# Xenopus laevis med4 (Mediator of RNA polymerase II transcription subunit 4) [Q5XG48]

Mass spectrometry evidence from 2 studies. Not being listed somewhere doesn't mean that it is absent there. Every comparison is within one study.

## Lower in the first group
* Polk depletion vs mock depletion, on UV-C treated sperm chromatin — chromatin-bound proteins from sperm chromatin incubated in Xenopus laevis egg extract — 2.2-fold (n=4)

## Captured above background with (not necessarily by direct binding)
* SCAI-N antibody pull-down vs control IgG — antibody pull-downs from Xenopus laevis egg extract — 5.5-fold (n=4)
* SCAI-C antibody pull-down vs control IgG — antibody pull-downs from Xenopus laevis egg extract — 45-fold (n=4)